**TUBA8, Tubulin alpha chain, Sus scrofa**

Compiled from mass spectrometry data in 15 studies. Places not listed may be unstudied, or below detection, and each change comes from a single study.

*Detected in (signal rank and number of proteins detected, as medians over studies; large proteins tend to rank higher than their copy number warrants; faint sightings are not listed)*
pancreas: #510 of 6000 (1 study)
skeletal muscle: #290 of 1900 (2 studies, 98 to 480)
caudate nucleus: #590 of 5100 (1 study)
heart left ventricle: #460 of 2400 (2 studies, 380 to 540)
left ventricle: #680 of 5000 (1 study)
right ventricle: #820 of 5000 (1 study)
longissimus dorsi muscle: #980 of 5100 (1 study)
cerebral cortex: #980 of 4600 (1 study)
liver: #900 of 3700 (2 studies, 720 to 1100)
heart: #680 of 1400 (1 study)
sperm: #930 of 1800 (1 study)
pancreatic ductal organoids: #2300 of 8300 (1 study)
right atrium: #2500 of 5200 (1 study)
left atrium: #3500 of 5200 (1 study)

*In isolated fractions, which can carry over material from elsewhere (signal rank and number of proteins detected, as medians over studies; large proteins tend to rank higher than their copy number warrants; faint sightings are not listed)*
liver, microsomes: #160 of 1600 (1 study)
liver, microsomes: #500 of 1800 (1 study)

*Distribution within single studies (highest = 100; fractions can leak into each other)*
left ventricle 100, right ventricle 79, right atrium 6, left atrium 5

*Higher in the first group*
longissimus dorsi muscle of large-body Lijiang pigs | 6 months vs 0 months old, large-body Lijiang pigs | 3.3-fold (n=3)
longissimus dorsi muscle of small-body Lijiang pigs | 6 months vs 0 months old, small-body Lijiang pigs | 2.1-fold (n=3)

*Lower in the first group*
backfat of Ningxiang barrow pigs | 240 days vs 60 days of age | 2.1-fold (n=3)
backfat of Ningxiang barrow pigs | 360 days vs 60 days of age | 2.3-fold (n=3)

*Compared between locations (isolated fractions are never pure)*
heart tissue biopsies of pigs | left atrium vs left ventricle | 19-fold lower (n=3)
heart tissue biopsies of pigs | right atrium vs right ventricle | 10-fold lower (n=3)